Title: prss1 Serine protease 1 in Danio rerio

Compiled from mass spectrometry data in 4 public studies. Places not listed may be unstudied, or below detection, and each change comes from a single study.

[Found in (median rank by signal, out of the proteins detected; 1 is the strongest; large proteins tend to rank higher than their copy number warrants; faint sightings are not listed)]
* gastrointestinal tract; rank 74 of 1700 (1 study)
* testis; rank 200 of 1100 (1 study)
* liver; rank 200 of 700 (1 study)
* sperm; rank 1000 of 4700 (1 study)

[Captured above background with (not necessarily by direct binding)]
* AHA-labeled (4 mM, 48 h) vs unlabeled control [BONCAT (DBCO-agarose click) pull-downs from whole zebrafish larvae]: 29× (n=3)
* AHA-labeled (12 h, day) vs unlabeled control [BONCAT (DBCO-agarose click) pull-downs from whole zebrafish larvae]: 20× (n=3)
* AHA-labeled (12 h, night) vs unlabeled control [BONCAT (DBCO-agarose click) pull-downs from whole zebrafish larvae]: 21× (n=3)